Mitochondrial 37S ribosomal protein RSM7 (orf19.11501), Candida albicans [Q5AK02]

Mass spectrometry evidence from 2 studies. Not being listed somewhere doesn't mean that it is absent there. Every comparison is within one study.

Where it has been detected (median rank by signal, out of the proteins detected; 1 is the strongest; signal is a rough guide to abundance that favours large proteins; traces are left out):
- cultured cells; no. 970 of 3300 (1 study)
- bone marrow-derived macrophages (Mus musculus with Candida albicans); no. 3500 of 9300 (1 study)

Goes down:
- Lee medium vs YNB minimal medium — Candida albicans SC5314 cells — 2.9× (n=4)